**PE 20:1_20:4**

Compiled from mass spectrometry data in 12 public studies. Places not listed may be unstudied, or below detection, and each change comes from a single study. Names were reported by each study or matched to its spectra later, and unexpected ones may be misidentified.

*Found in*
- left ventricle (Homo sapiens) | 2 studies
- Hep3B cells (Homo sapiens) | 2 studies
- basal ganglia (Mus musculus) | 2 studies
- cerebellum (Mus musculus) | 2 studies
- cerebral cortex (Mus musculus) | 2 studies
- hippocampus (Mus musculus) | 2 studies
- hypothalamus (Mus musculus) | 2 studies
- medulla (Mus musculus) | 2 studies
- midbrain (Mus musculus) | 2 studies
- olfactory bulb (Mus musculus) | 2 studies
- pons (Mus musculus) | 2 studies
- thalamus (Mus musculus) | 2 studies
- right ventricle (Ovis aries) | 2 studies
- tongue (Homo sapiens) | 1 study
- A549 cells (Homo sapiens) | 1 study
- A549 cells (Homo sapiens with Rickettsia parkeri) | 1 study
- U2OS cells (Homo sapiens) | 1 study
- liver (Mus musculus) | 1 study
- liver tumor (Mus musculus) | 1 study

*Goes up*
- oral squamous cell carcinoma vs healthy contralateral tongue tissue — tongue epithelial tissue of oral cancer patients — 2.6x (n=10)

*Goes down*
- dimerizer (24 h) vs untreated — human U2OS osteosarcoma cells expressing Dmr-PERK — 1.6x (n=3)